Slitrk1, SLIT and NTRK-like protein 1, Mus musculus

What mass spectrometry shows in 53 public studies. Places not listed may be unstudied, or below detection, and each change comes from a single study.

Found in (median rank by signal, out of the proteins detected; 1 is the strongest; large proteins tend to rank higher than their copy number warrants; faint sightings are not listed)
- cerebrospinal fluid: #260 of 1800 (5 studies, 190 to 410)
- cortex: #2200 of 6700 (1 study)
- hippocampal neurons: #3200 of 8000 (1 study)
- hippocampus: #2900 of 6300 (12 studies, middle half 2300 to 3500)
- cerebral cortex: #3200 of 6700 (6 studies, 1300 to 4200)
- cerebellum: #3100 of 6000 (3 studies, 1600 to 4200)
- prefrontal cortex: #3300 of 6200 (3 studies, 2400 to 3600)
- brain: #3800 of 6700 (17 studies, middle half 3000 to 4600)
- midbrain: #3400 of 5100 (1 study)
- nucleus accumbens: #3500 of 5400 (1 study)
- thalamus: #4800 of 8800 (1 study)
- embryonic cerebral cortex: #4300 of 6200 (2 studies, 3700 to 4800)
- striatum: #4400 of 6500 (3 studies, 3400 to 5600)
- MIN6 cells: #5400 of 8300 (1 study)
- primary neurons: #5900 of 9200 (1 study)

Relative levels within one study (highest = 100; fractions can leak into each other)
- brain 100, liver 16, kidney 12
- frontal cortex 100, hippocampus 86, olfactory bulb 65, tectum 49, down to cerebellum 40

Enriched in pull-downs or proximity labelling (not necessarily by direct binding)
- anti-Neuroligin 2 IP vs anti-Gria2/3 control IP [immunoprecipitates from mouse olfactory bulb extract]: 5.7x (n=4)

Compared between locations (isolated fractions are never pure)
- cerebellum vs frontal cortex [Mus musculus]: 2.6x lower (n=8)
- kidney vs brain [Mus musculus]: 8.6x lower (n=2)
- liver vs brain [Mus musculus]: 6.3x lower (n=2)